Title: EGM_19081 (Long-chain-fatty-acid--CoA ligase 4), Macaca fascicularis

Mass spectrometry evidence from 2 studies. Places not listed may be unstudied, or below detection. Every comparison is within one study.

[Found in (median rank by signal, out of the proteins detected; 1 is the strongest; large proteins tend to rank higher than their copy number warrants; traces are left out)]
* liver	no. 2600 of 4300 (1 study)
* cerebral cortex	no. 3300 of 5300 (1 study)
* spinal cord	no. 3400 of 5200 (1 study)